PC O-34:1

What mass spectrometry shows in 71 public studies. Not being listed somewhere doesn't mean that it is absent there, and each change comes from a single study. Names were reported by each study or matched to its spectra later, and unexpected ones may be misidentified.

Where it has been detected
• liver (Mus musculus): 9 studies
• blood plasma (Homo sapiens): 6 studies
• blood serum (Homo sapiens): 5 studies
• blood plasma (Mus musculus): 5 studies
• blood serum (Mus musculus): 4 studies
• brain (Mus musculus): 3 studies
• heart (Mus musculus): 3 studies
• cerebral cortex (Mus musculus): 3 studies
• blood serum (Rattus norvegicus): 3 studies
• feces (Mus musculus): 2 studies
• skeletal muscle (Mus musculus): 2 studies
• basal ganglia (Mus musculus): 2 studies
• cerebellum (Mus musculus): 2 studies
• hippocampus (Mus musculus): 2 studies
• hypothalamus (Mus musculus): 2 studies
• medulla (Mus musculus): 2 studies
• midbrain (Mus musculus): 2 studies
• olfactory bulb (Mus musculus): 2 studies
• pons (Mus musculus): 2 studies
• thalamus (Mus musculus): 2 studies
• blood plasma (Rattus norvegicus): 2 studies
• liver (Rattus norvegicus): 2 studies
• blood serum (Bos taurus): 1 study
• blood plasma (Canis lupus familiaris): 1 study
• head (Drosophila melanogaster): 1 study
• whole body (Haemonchus contortus): 1 study
• HEK293 cells (Homo sapiens): 1 study
• urine (Homo sapiens): 1 study
• K562 cells (Homo sapiens): 1 study
• subcutaneous adipose tissue (Homo sapiens): 1 study
• visceral adipose tissue (Homo sapiens): 1 study
• melanoma xenograft tumor (Homo sapiens with Mus musculus): 1 study
• 22Rv1 cells (Homo sapiens): 1 study
• induced pluripotent stem cells (Homo sapiens): 1 study
• pluripotent stem cells (Homo sapiens): 1 study
• definitive endoderm (Homo sapiens): 1 study
• anterior foregut endoderm (Homo sapiens): 1 study
• lung progenitor cells (Homo sapiens): 1 study
• hepatocytes (Homo sapiens): 1 study
• HCT116 cells (Homo sapiens): 1 study
• brain organoids (Homo sapiens): 1 study
• superior frontal grey matter (Homo sapiens): 1 study
• superior frontal white matter (Homo sapiens): 1 study
• superior parietal grey matter (Homo sapiens): 1 study
• superior parietal white matter (Homo sapiens): 1 study
• A375 cells (Homo sapiens): 1 study
• feces (Homo sapiens): 1 study
• MIA PaCa-2 cells (Homo sapiens): 1 study
• frontal cortex (Homo sapiens): 1 study
• blood (Homo sapiens): 1 study
• HT-1080 cells (Homo sapiens): 1 study
• adipocyte spheroids (Homo sapiens): 1 study
• C2C12 cells (Mus musculus): 1 study
• adrenal gland (Mus musculus): 1 study
• brown adipose tissue (Mus musculus): 1 study
• ear skin (Mus musculus): 1 study
• eye (Mus musculus): 1 study
• kidney (Mus musculus): 1 study
• small intestine (Mus musculus): 1 study
• testis (Mus musculus): 1 study
• white adipose tissue (Mus musculus): 1 study
• entorhinal cortex (Mus musculus): 1 study
• primary visual cortex (Mus musculus): 1 study
• cortical neurons (Mus musculus): 1 study
• retina (Mus musculus): 1 study
• spinal cord (Mus musculus): 1 study
• lung (Mus musculus): 1 study
• heart ventricle (Mus musculus): 1 study
• CD8+ T cells (Mus musculus): 1 study
• mPDAC1 cells (Mus musculus): 1 study
• pancreatic tumor cancer cells (Mus musculus): 1 study
• pancreatic cancer cells (Mus musculus): 1 study
• blood serum (Oncorhynchus mykiss): 1 study
• hippocampus (Rattus norvegicus): 1 study
• gastrocnemius muscle (Rattus norvegicus): 1 study
• heart (Rattus norvegicus): 1 study
• kidney (Rattus norvegicus): 1 study
• lung (Rattus norvegicus): 1 study
• white adipose tissue (Rattus norvegicus): 1 study

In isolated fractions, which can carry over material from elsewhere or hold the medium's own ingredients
• corpus luteum, lipid droplets (Bos taurus): 1 study
• endometrial mesenchymal stem cells, culture medium (Homo sapiens): 1 study
• skeletal muscle, mitochondria (Homo sapiens): 1 study
• frontal cortex, extracellular vesicles (Homo sapiens): 1 study
• skeletal muscle, mitochondria (Mus musculus): 1 study
• kidney cortex, mitochondria (Rattus norvegicus): 1 study

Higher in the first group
• alkylglycerol diet vs standard chow, in dilated cardiomyopathy — blood plasma of 26-week-old female mice — 3.7× (n=7)
• alkylglycerol diet vs standard chow, in non-transgenic mice — blood plasma of 26-week-old female mice — 3.5× (n=11)
• alkylglycerol diet vs standard chow, in dilated cardiomyopathy — blood plasma of 26-week-old male mice — 3.2× (n=8)
• deoxycholic acid in drinking water vs plain water, both on chow diet — serum of adult male C57BL/6 mice — 1.6× (n=11)
• whole-body Gclc knockout vs wild type, both tamoxifen-treated — serum of adult mice — 1.5× (n=4)
• alkylglycerol diet vs standard chow, in dilated cardiomyopathy — ventricles of 26-week-old female mice — 4× (n=7)
• alkylglycerol diet vs standard chow, in non-transgenic mice — ventricles of 26-week-old female mice — 8× (n=11)
• dilated cardiomyopathy vs non-transgenic, both on standard chow — ventricles of 26-week-old male mice — 1.7× (n=7)
• alkylglycerol diet vs standard chow, in dilated cardiomyopathy — ventricles of 26-week-old male mice — 3.7× (n=8)
• alkylglycerol diet vs standard chow, in non-transgenic mice — ventricles of 26-week-old male mice — 7.3× (n=7)
• lipid-depleted vs lipid-replete serum, in RPMI — KrasG12D; Trp53-null mouse pancreatic ductal adenocarcinoma cells (mPDAC1) cultured in RPMI-1640 — 2× (n=3)

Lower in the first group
• tetracosactide (25 weeks) vs before treatment — blood plasma of fasted adult Beagle dogs in the tetracosactide study — 1.8× (n=6)
• SCD inhibitor CAY10566 vs vehicle, both on low oleic acid diet — blood plasma of B16F10 melanoma-bearing C57BL/6 mice — 1.7× (n=6)
• streptozotocin-induced diabetes (16 weeks) vs non-diabetic vehicle — blood plasma of adult male FVB/NJ mice — 2× (n=6)
• PTEN, TP53, CDKN2A and CDKN2B knockout vs wild type, both 1 month old — human iPSC-derived brain organoids — 2× (n=5)
• PTEN, TP53, CDKN2A and CDKN2B knockout vs wild type, both 4 months old — human iPSC-derived brain organoids — 2.4× (n=5)
• phosphoethanolamine (1 day) vs control medium — activated OT-I CD8+ T cells from mice expanded in culture — 2.4× (n=5)
• phosphoethanolamine (3 days) vs control medium — activated OT-I CD8+ T cells from mice expanded in culture — 3.7× (n=5)
• phosphoethanolamine (5 days) vs control medium — activated OT-I CD8+ T cells from mice expanded in culture — 3.4× (n=5)
• 16 weeks vs 3 weeks old — cerebellum of male and female C57BL/6NCrl mice — 1.6× (n=16)
• outer layer of 3D spheroid vs 2D monolayer — human HCT 116 colon carcinoma cells — 2.9× (n=4)
• macrophage Hif1a knockout vs wild type, maternal high-fat diet and control diet for offspring — liver of adult male C57BL/6 mice — 2.3× (n=5)
• skeletal muscle Nampt knockout vs wild type, both after acute running — mitochondria isolated from skeletal muscle of adult male mice — 1.5× (n=9)

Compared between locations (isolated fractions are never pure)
• cerebellum vs cerebral cortex, both 16 weeks old — Mus musculus — 2.2× lower (n=16)